# Zymomonas mobilis Uncharacterized protein (ZMO1396)

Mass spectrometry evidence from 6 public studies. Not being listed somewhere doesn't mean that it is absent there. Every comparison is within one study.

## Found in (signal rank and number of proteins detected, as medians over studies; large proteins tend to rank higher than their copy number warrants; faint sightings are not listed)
- cultured cells; no. 460 of 1600 (5 studies, 350 to 870)

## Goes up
- cell pellets of Zymomonas mobilis ZM4 expressing Caulobacter crescentus glycosyl hydrolase GH3 | cellobiose-adapted growth vs glucose growth | 370x (n=3)
- cell pellets of Zymomonas mobilis ZM4 expressing Caulobacter crescentus glycosyl hydrolase GH3 | sucrose-adapted growth vs glucose growth | 10x (n=3)
- extracellular fraction (culture supernatant) of Zymomonas mobilis ZM4 expressing Caulobacter crescentus glycosyl hydrolase GH3 | cellobiose-adapted growth vs glucose growth | 1.8x (n=3)
- extracellular fraction (culture supernatant) of Zymomonas mobilis ZM4 expressing Caulobacter crescentus glycosyl hydrolase GH3 | sucrose-adapted growth vs glucose growth | 1.7x (n=3)

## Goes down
- Zymomonas mobilis ZM4 cells grown in minimal medium with glucose vs Zymomonas mobilis ZM4 cells grown in rich medium with glucose | minimal vs rich medium, anaerobic, stationary phase | 2.1x (n=3)